PSMC3 AAA domain-containing protein in Canis lupus [A0A5F4D8P2]

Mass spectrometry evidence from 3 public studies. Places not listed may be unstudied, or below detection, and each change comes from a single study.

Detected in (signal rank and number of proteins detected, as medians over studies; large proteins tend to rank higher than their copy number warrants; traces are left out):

- SI-6 cells (Canis lupus familiaris with Influenza A virus) [no. 390 of 1300 (1 study)]
- MDCK cells (Canis lupus familiaris with Influenza A virus) [no. 420 of 1300 (1 study)]

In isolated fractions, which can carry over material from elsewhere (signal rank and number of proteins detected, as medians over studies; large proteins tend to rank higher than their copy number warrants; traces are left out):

- jejunum, mucus [no. 680 of 3500 (1 study)]
- ileum, mucus [no. 660 of 3100 (1 study)]
- proximal colon, mucus [no. 760 of 3200 (1 study)]
- distal colon, mucus [no. 820 of 3600 (1 study)]
- duodenum, mucus [no. 800 of 3300 (1 study)]

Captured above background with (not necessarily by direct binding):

- claudin 12 pull-down vs GFP alone, in anti-GFP pull-downs from MDCK-C7 cells expressing tagged human claudins or GFP: 2.5-fold (n=4)